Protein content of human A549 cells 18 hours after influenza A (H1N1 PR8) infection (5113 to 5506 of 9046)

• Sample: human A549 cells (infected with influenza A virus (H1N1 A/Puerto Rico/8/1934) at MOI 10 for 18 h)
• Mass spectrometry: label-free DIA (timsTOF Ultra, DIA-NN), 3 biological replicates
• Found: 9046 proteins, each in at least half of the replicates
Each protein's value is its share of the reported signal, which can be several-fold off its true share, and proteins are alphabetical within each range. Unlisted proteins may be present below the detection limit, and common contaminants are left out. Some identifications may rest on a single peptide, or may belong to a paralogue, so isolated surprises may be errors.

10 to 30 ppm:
• ABCB10 ATP-binding cassette sub-family B member 10, mitochondrial
• ABCG2 Broad substrate specificity ATP-binding cassette transporter ABCG2
• ACAD11 Acyl-CoA dehydrogenase family member 11
• ACAP2 Arf-GAP with coiled-coil, ANK repeat and PH domain-containing protein 2
• ACTR6 Actin-related protein 6
• ADCK1 AarF domain-containing protein kinase 1
• AFAP1L2 Actin filament-associated protein 1-like 2
• AFTPH Aftiphilin
• AGPAT1 1-acyl-sn-glycerol-3-phosphate acyltransferase alpha
• AGRN Agrin
• AKT3 RAC-gamma serine/threonine-protein kinase
• ALDH1L2 Mitochondrial 10-formyltetrahydrofolate dehydrogenase
• ALG11 GDP-Man:Man(3)GlcNAc(2)-PP-Dol alpha-1,2-mannosyltransferase
• ALG13 UDP-N-acetylglucosamine transferase subunit ALG13
• ANAPC10 Anaphase-promoting complex subunit 10
• ANAPC2 Anaphase-promoting complex subunit 2
• ANK2 Ankyrin-2
• AP3M2 AP-3 complex subunit mu-2
• AP4B1 AP-4 complex subunit beta-1
• APOBEC3B DNA dC->dU-editing enzyme APOBEC-3B
• APOD Apolipoprotein D
• APP Amyloid-beta precursor protein
• ARHGEF16 Rho guanine nucleotide exchange factor 16
• ARID4B AT-rich interactive domain-containing protein 4B
• ARL6 ADP-ribosylation factor-like protein 6
• ARV1 Protein ARV1
• ASB9 Ankyrin repeat and SOCS box protein 9
• ATAD2B ATPase family AAA domain-containing protein 2B
• ATG13 Autophagy-related protein 13
• ATP9A Probable phospholipid-transporting ATPase IIA
• ATRAID All-trans retinoic acid-induced differentiation factor
• BAZ2A Bromodomain adjacent to zinc finger domain protein 2A
• BCS1L Mitochondrial chaperone BCS1
• BET1L BET1-like protein
• BLOC1S6 Biogenesis of lysosome-related organelles complex 1 subunit 6
• BMPR1A Bone morphogenetic protein receptor type-1A
• BNIP2 BCL2/adenovirus E1B 19 kDa protein-interacting protein 2
• BOD1 Biorientation of chromosomes in cell division protein 1
• BRD8 Bromodomain-containing protein 8
• BUD13 BUD13 homolog
• C1QL1 C1q-related factor
• C2orf49 Ashwin
• CA13 Carbonic anhydrase 13
• CA5B Carbonic anhydrase 5B, mitochondrial
• CASP4 Caspase-4
• CCDC12 Coiled-coil domain-containing protein 12
• CCDC85C Coiled-coil domain-containing protein 85C
• CCND3 G1/S-specific cyclin-D3
• CCNE1 G1/S-specific cyclin-E1
• CD82 CD82 antigen
• CDC26 Anaphase-promoting complex subunit CDC26
• CEP250 Centrosome-associated protein CEP250
• CEP350 Centrosome-associated protein 350
• CHAF1B Chromatin assembly factor 1 subunit B
• CHCHD2 Coiled-coil-helix-coiled-coil-helix domain-containing protein 2
• CHD6 Chromodomain-helicase-DNA-binding protein 6
• CHEK2 Serine/threonine-protein kinase Chk2
• CHKA Choline kinase alpha
• CHTF18 Chromosome transmission fidelity protein 18 homolog
• CIC Protein capicua homolog
• CLK4 Dual specificity protein kinase CLK4
• CLN5 Bis(monoacylglycero)phosphate synthase CLN5
• CLU Clusterin
• CLYBL Citramalyl-CoA lyase, mitochondrial
• CNOT11 CCR4-NOT transcription complex subunit 11
• COMMD1 COMM domain-containing protein 1
• COP1 E3 ubiquitin-protein ligase COP1
• CPAP Centrosomal P4.1-associated protein
• CPEB4 Cytoplasmic polyadenylation element-binding protein 4
• CPM Carboxypeptidase M
• CSNK1G3 Casein kinase I isoform gamma-3
• CTSH Pro-cathepsin H
• CXXC1 CXXC-type zinc finger protein 1
• CYP1B1 Cytochrome P450 1B1
• CYTH2 Cytohesin-2
• DAB2 Disabled homolog 2
• DDX59 Probable ATP-dependent RNA helicase DDX59
• DENND3 DENN domain-containing protein 3
• DGLUCY D-glutamate cyclase, mitochondrial
• DMAC2L ATP synthase subunit s, mitochondrial
• DNAJB2 DnaJ homolog subfamily B member 2
• DNLZ DNL-type zinc finger protein
• DPH1 2-(3-amino-3-carboxypropyl)histidine synthase subunit 1
• DPH2 2-(3-amino-3-carboxypropyl)histidine synthase subunit 2
• DPP8 Dipeptidyl peptidase 8
• DPYSL4 Dihydropyrimidinase-related protein 4
• DUS2 tRNA-dihydrouridine(20) synthase [NAD(P)+]-like
• DYNC2H1 Cytoplasmic dynein 2 heavy chain 1
• E2F4 Transcription factor E2F4
• EBP 3-beta-hydroxysteroid-Delta(8),Delta(7)-isomerase
• EDEM3 ER degradation-enhancing alpha-mannosidase-like protein 3
• ELP2 Elongator complex protein 2
• ELP4 Elongator complex protein 4
• ENDOD1 Endonuclease domain-containing 1 protein
• ENDOG Endonuclease G, mitochondrial
• ENTPD6 Ectonucleoside triphosphate diphosphohydrolase 6
• EPG5 Ectopic P granules protein 5 homolog
• ERAL1 GTPase Era, mitochondrial
• ERCC3 General transcription and DNA repair factor IIH helicase/translocase subunit XPB
• EXTL3 Exostosin-like 3
• FA2H Fatty acid 2-hydroxylase
• FAM111A Serine protease FAM111A
• FAM135A Protein FAM135A
• FAM210A Protein FAM210A
• FAM3A Protein FAM3A
• FAM76B Protein FAM76B
• FAM98C Protein FAM98C
• FAR2 Fatty acyl-CoA reductase 2
• FARS2 Phenylalanine--tRNA ligase, mitochondrial
• FBXO28 F-box only protein 28
• FBXO30 F-box only protein 30
• FBXO4 F-box only protein 4
• FBXW11 F-box/WD repeat-containing protein 11
• FBXW9 F-box/WD repeat-containing protein 9
• FRYL Protein furry homolog-like
• FUNDC2 FUN14 domain-containing protein 2
• FYTTD1 UAP56-interacting factor
• G6PC3 Glucose-6-phosphatase 3
• GALT Galactose-1-phosphate uridylyltransferase
• GATC Glutamyl-tRNA(Gln) amidotransferase subunit C, mitochondrial
• GID8 Glucose-induced degradation protein 8 homolog
• GJA1 Gap junction alpha-1 protein
• GNG11 Guanine nucleotide-binding protein G(I)/G(S)/G(O) subunit gamma-11
• GPAA1 GPI-anchor transamidase component GPAA1
• GPR39 G-protein coupled receptor 39
• GPR89A/GPR89B Golgi pH regulator A
• GRN Progranulin
• GSE1 Genetic suppressor element 1
• GTF2H1 General transcription factor IIH subunit 1
• GTPBP8 GTP-binding protein 8
• GUF1 Translation factor GUF1, mitochondrial
• GUK1 Guanylate kinase
• H2AX Histone H2AX
• HAUS7 HAUS augmin-like complex subunit 7
• HDAC7 Histone deacetylase 7
• HDAC8 Histone deacetylase 8
• HELLS Lymphoid-specific helicase
• HERC6 Probable E3 ubiquitin-protein ligase HERC6
• HGSNAT Heparan-alpha-glucosaminide N-acetyltransferase
• HMCES Abasic site processing protein HMCES
• HMGCR 3-hydroxy-3-methylglutaryl-coenzyme A reductase
• HOOK1 Protein Hook homolog 1
• HSPBAP1 HSPB1-associated protein 1
• ICE1 Little elongation complex subunit 1
• IDS Iduronate 2-sulfatase
• IFT81 Intraflagellar transport protein 81 homolog
• IL17RA Interleukin-17 receptor A
• INTS14 Integrator complex subunit 14
• IRAK4 Interleukin-1 receptor-associated kinase 4
• IRF2BPL Probable E3 ubiquitin-protein ligase IRF2BPL
• ITPKA Inositol-trisphosphate 3-kinase A
• JMY Junction-mediating and -regulatory protein
• JUN Transcription factor Jun
• KAT2A Histone acetyltransferase KAT2A
• KATNAL1 Katanin p60 ATPase-containing subunit A-like 1
• KHNYN Protein KHNYN
• KIFAP3 Kinesin-associated protein 3
• KIRREL1 Kin of IRRE-like protein 1
• KLF5 Krueppel-like factor 5
• KLHL11 Kelch-like protein 11
• KMT2B Histone-lysine N-methyltransferase 2B
• LIN9 Protein lin-9 homolog
• LPIN2 Phosphatidate phosphatase LPIN2
• LRRC41 Leucine-rich repeat-containing protein 41
• LRRC8A Volume-regulated anion channel subunit LRRC8A
• LSR Lipolysis-stimulated lipoprotein receptor
• LZTR1 Leucine-zipper-like transcriptional regulator 1
• MAD2L1BP MAD2L1-binding protein
• MAEA E3 ubiquitin-protein transferase MAEA
• MAN1A2 Mannosyl-oligosaccharide 1,2-alpha-mannosidase IB
• MARVELD1 MARVEL domain-containing protein 1
• MB21D2 Nucleotidyltransferase MB21D2
• MBP Myelin basic protein
• MCAM Cell surface glycoprotein MUC18
• MED17 Mediator of RNA polymerase II transcription subunit 17
• METTL5 rRNA N(6)-adenosine-methyltransferase METTL5
• MFN1 Mitofusin-1
• MFSD6 Major facilitator superfamily domain-containing protein 6
• MGA MAX gene-associated protein
• MGAT4B Alpha-1,3-mannosyl-glycoprotein 4-beta-N-acetylglucosaminyltransferase B
• MIB1 E3 ubiquitin-protein ligase MIB1
• MICAL3 [F-actin]-monooxygenase MICAL3
• MINK1 Misshapen-like kinase 1
• MKNK1 MAP kinase-interacting serine/threonine-protein kinase 1
• MKRN2 E3 ubiquitin-protein ligase makorin-2
• MOCS3 Adenylyltransferase and sulfurtransferase MOCS3
• MON1B Vacuolar fusion protein MON1 homolog B
• MPG DNA-3-methyladenine glycosylase
• MPHOSPH8 M-phase phosphoprotein 8
• MRC2 C-type mannose receptor 2
• MRS2 Magnesium transporter MRS2 homolog, mitochondrial
• MT-ND4 NADH-ubiquinone oxidoreductase chain 4
• MTERF1 Transcription termination factor 1, mitochondrial
• MTERF4 Transcription termination factor 4, mitochondrial
• MTFR1L Mitochondrial fission regulator 1-like
• MTMR1 Phosphatidylinositol-3-phosphate phosphatase MTMR1
• MTMR2 Phosphatidylinositol-3,5-bisphosphate 3-phosphatase MTMR2
• MTMR9 Myotubularin-related protein 9
• MYO1D Unconventional myosin-Id
• NAA40 N-alpha-acetyltransferase 40
• NAB2 NGFI-A-binding protein 2
• NBEAL2 Neurobeachin-like protein 2
• NCOA2 Nuclear receptor coactivator 2
• NEIL2 Endonuclease 8-like 2
• NEMP1 Nuclear envelope integral membrane protein 1
• NFIA Nuclear factor 1 A-type
• NFKBIB NF-kappa-B inhibitor beta
• NHS Actin remodeling regulator NHS
• NKAP NF-kappa-B-activating protein
• NMNAT1 Nicotinamide/nicotinic acid mononucleotide adenylyltransferase 1
• NOL4L Nucleolar protein 4-like
• NOVA1 RNA-binding protein Nova-1
• NR2C1 Nuclear receptor subfamily 2 group C member 1
• NRDE2 Nuclear exosome regulator NRDE2
• NRIP1 Nuclear receptor-interacting protein 1
• NRP2 Neuropilin-2
• NSUN5 28S rRNA (cytosine-C(5))-methyltransferase
• NSUN6 tRNA (cytosine(72)-C(5))-methyltransferase NSUN6
• NUDT4 Diphosphoinositol polyphosphate phosphohydrolase 2
• NUF2 Kinetochore protein Nuf2
• OARD1 ADP-ribose glycohydrolase OARD1
• OGFOD1 Prolyl 3-hydroxylase OGFOD1
• OSBPL3 Oxysterol-binding protein-related protein 3
• OSGEPL1 tRNA N6-adenosine threonylcarbamoyltransferase, mitochondrial
• P3H4 Endoplasmic reticulum protein SC65
• PAAF1 Proteasomal ATPase-associated factor 1
• PAFAH2 Platelet-activating factor acetylhydrolase 2, cytoplasmic
• PAN3 PAN2-PAN3 deadenylation complex subunit PAN3
• PARG Poly(ADP-ribose) glycohydrolase
• PARS2 Probable proline--tRNA ligase, mitochondrial
• PAXX Protein PAXX
• PBX1 Pre-B-cell leukemia transcription factor 1
• PDK3 [Pyruvate dehydrogenase (acetyl-transferring)] kinase isozyme 3, mitochondrial
• PGAP4 GPI-N-acetylgalactosamine transferase PGAP4
• PGM5 Phosphoglucomutase-like protein 5
• PHC3 Polyhomeotic-like protein 3
• PI4K2B Phosphatidylinositol 4-kinase type 2-beta
• PIAS1 E3 SUMO-protein ligase PIAS1
• PIBF1 Progesterone-induced-blocking factor 1
• PIGX GPI alpha-1,4-mannosyltransferase I, stabilizing subunit
• PIP4P1 Type 1 phosphatidylinositol 4,5-bisphosphate 4-phosphatase
• PITHD1 PITH domain-containing protein 1
• PLCB4 1-phosphatidylinositol 4,5-bisphosphate phosphodiesterase beta-4
• PLCH1 1-phosphatidylinositol 4,5-bisphosphate phosphodiesterase eta-1
• PLEKHA2 Pleckstrin homology domain-containing family A member 2
• PLEKHG4 Puratrophin-1
• PMS2 Mismatch repair endonuclease PMS2
• PNISR Arginine/serine-rich protein PNISR
• PNPLA8 Calcium-independent phospholipase A2-gamma
• POLR2M DNA-directed RNA polymerase II subunit GRINL1A
• POLR3B DNA-directed RNA polymerase III subunit RPC2
• POLR3D DNA-directed RNA polymerase III subunit RPC4
• POLR3E DNA-directed RNA polymerase III subunit RPC5
• PPIL2 RING-type E3 ubiquitin-protein ligase PPIL2
• PPP1R14B Protein phosphatase 1 regulatory subunit 14B
• PPP2CB Serine/threonine-protein phosphatase 2A catalytic subunit beta isoform
• PRC1 Protein regulator of cytokinesis 1
• PRICKLE2 Prickle-like protein 2
• PRKCD Protein kinase C delta type
• PRKD1 Serine/threonine-protein kinase D1
• PRR15 Proline-rich protein 15
• PRXL2B Prostamide/prostaglandin F synthase
• PTCD2 Pentatricopeptide repeat-containing protein 2, mitochondrial
• PTPMT1 Phosphatidylglycerophosphatase and protein-tyrosine phosphatase 1
• PTPRA Receptor-type tyrosine-protein phosphatase alpha
• PTS 6-pyruvoyl tetrahydrobiopterin synthase
• RAB11FIP5 Rab11 family-interacting protein 5
• RAB29 Ras-related protein Rab-7L1
• RAB30 Ras-related protein Rab-30
• RAB33B Ras-related protein Rab-33B
• RAB6B Ras-related protein Rab-6B
• RAI1 Retinoic acid-induced protein 1
• RASA2 Ras GTPase-activating protein 2
• RASSF3 Ras association domain-containing protein 3
• RB1 Retinoblastoma-associated protein
• RBM45 RNA-binding protein 45
• RCC1L RCC1-like G exchanging factor-like protein
• RCOR3 REST corepressor 3
• RELB Transcription factor RelB
• RINL Ras and Rab interactor-like protein
• RIOX2 Ribosomal oxygenase 2
• RNASET2 Ribonuclease T2
• RNF113A E3 ubiquitin-protein ligase RNF113A
• RNF220 E3 ubiquitin-protein ligase RNF220
• RNF7 RING-box protein 2
• ROMO1 Reactive oxygen species modulator 1
• RPS6KC1 Ribosomal protein S6 kinase delta-1
• RRM2 Ribonucleoside-diphosphate reductase subunit M2
• RRP36 Ribosomal RNA processing protein 36 homolog
• SAP130 Histone deacetylase complex subunit SAP130
• SBNO1 Protein strawberry notch homolog 1
• SCAI Protein SCAI
• SDR39U1 Epimerase family protein SDR39U1
• SENP1 Sentrin-specific protease 1
• SESN2 Sestrin-2
• SETMAR Histone-lysine N-methyltransferase SETMAR
• SGF29 SAGA-associated factor 29
• SH3BP4 SH3 domain-binding protein 4
• SH3RF1 E3 ubiquitin-protein ligase SH3RF1
• SKIL Ski-like protein
• SLAIN2 SLAIN motif-containing protein 2
• SLC20A2 Sodium-dependent phosphate transporter 2
• SLC25A16 Solute carrier family 25 member 16
• SLC2A13 Proton myo-inositol cotransporter
• SLC38A2 Sodium-coupled neutral amino acid symporter 2
• SLC39A10 Zinc transporter ZIP10
• SLC49A4 Solute carrier family 49 member 4
• SLC9A7 Sodium/hydrogen exchanger 7
• SLX9 Ribosome biogenesis protein SLX9 homolog
• SMAD2 Mothers against decapentaplegic homolog 2
• SMYD2 N-lysine methyltransferase SMYD2
• SOAT1 Sterol O-acyltransferase 1
• SOWAHC Ankyrin repeat domain-containing protein SOWAHC
• SOX9 Transcription factor SOX-9
• SPC24 Kinetochore protein Spc24
• STX10 Syntaxin-10
• STX12 Syntaxin-12
• STX16 Syntaxin-16
• SUN1 SUN domain-containing protein 1
• SUZ12 Polycomb protein SUZ12
• SYNGR3 Synaptogyrin-3
• SYNM Synemin
• SYT1 Synaptotagmin-1
• TADA3 Transcriptional adapter 3
• TAF2 Transcription initiation factor TFIID subunit 2
• TAF5L TAF5-like RNA polymerase II p300/CBP-associated factor-associated factor 65 kDa subunit 5L
• TAPT1 Transmembrane anterior posterior transformation protein 1 homolog
• TARBP2 RISC-loading complex subunit TARBP2
• TASP1 Threonine aspartase 1
• TBC1D23 TBC1 domain family member 23
• TBC1D7 TBC1 domain family member 7
• TBCK TBC domain-containing protein kinase-like protein
• TBL1X F-box-like/WD repeat-containing protein TBL1X
• TEC Tyrosine-protein kinase Tec
• TJP3 Tight junction protein ZO-3
• TLE3 Transducin-like enhancer protein 3
• TMCC1 Transmembrane and coiled-coil domains protein 1
• TMEM135 Transmembrane protein 135
• TMEM179B Transmembrane protein 179B
• TMEM237 Transmembrane protein 237
• TMEM59 Transmembrane protein 59
• TMEM69 Transmembrane protein 69
• TMLHE Trimethyllysine dioxygenase, mitochondrial
• TNFRSF10D Tumor necrosis factor receptor superfamily member 10D
• TRAF3 TNF receptor-associated factor 3
• TRAF6 TNF receptor-associated factor 6
• TRIAP1 TP53-regulated inhibitor of apoptosis 1
• TRIM65 E3 ubiquitin-protein ligase TRIM65
• TRMT2A tRNA (uracil-5-)-methyltransferase homolog A
• TRPM4 Transient receptor potential cation channel subfamily M member 4
• TRUB2 Pseudouridylate synthase TRUB2, mitochondrial
• TSEN34 tRNA-splicing endonuclease subunit Sen34
• TSR3 18S rRNA aminocarboxypropyltransferase
• TTC21B Tetratricopeptide repeat protein 21B
• TTC28 Tetratricopeptide repeat protein 28
• TTC33 Tetratricopeptide repeat protein 33
• TTF2 Transcription termination factor 2
• TTL Tubulin--tyrosine ligase
• TUFT1 Tuftelin
• TWNK Twinkle mtDNA helicase
• TXNDC15 Thioredoxin domain-containing protein 15
• TYMS Thymidylate synthase
• TYW3 tRNA wybutosine-synthesizing protein 3 homolog
• UBAP1 Ubiquitin-associated protein 1
• UBE2D2 Ubiquitin-conjugating enzyme E2 D2
• UBE2E1 Ubiquitin-conjugating enzyme E2 E1
• UBE2G2 Ubiquitin-conjugating enzyme E2 G2
• UBE2T Ubiquitin-conjugating enzyme E2 T
• UBXN4 UBX domain-containing protein 4
• UBXN8 UBX domain-containing protein 8
• UCKL1 Uridine-cytidine kinase-like 1
• UPF2 Regulator of nonsense transcripts 2
• USP16 Ubiquitin carboxyl-terminal hydrolase 16
• USP18 Ubl carboxyl-terminal hydrolase 18
• USP32 Ubiquitin carboxyl-terminal hydrolase 32
• USP33 Ubiquitin carboxyl-terminal hydrolase 33
• USP4 Ubiquitin carboxyl-terminal hydrolase 4
• UVRAG UV radiation resistance-associated gene protein
• VMA22 Vacuolar ATPase assembly protein VMA22
• VPS13B Intermembrane lipid transfer protein VPS13B
• VPS13D Intermembrane lipid transfer protein VPS13D
• VPS41 Vacuolar protein sorting-associated protein 41 homolog
• WDR35 WD repeat-containing protein 35
• WDR41 WD repeat-containing protein 41
• WDR6 tRNA (34-2'-O)-methyltransferase regulator WDR6
• WDR7 WD repeat-containing protein 7
• WRAP73 WD repeat-containing protein WRAP73
• ZC2HC1A Zinc finger C2HC domain-containing protein 1A
• ZC3H7A Zinc finger CCCH domain-containing protein 7A
• ZCCHC2 Zinc finger CCHC domain-containing protein 2
• ZCCHC9 Zinc finger CCHC domain-containing protein 9
• ZDHHC7 Palmitoyltransferase ZDHHC7
• ZNF280C Zinc finger protein 280C
• ZNF730 Putative zinc finger protein 730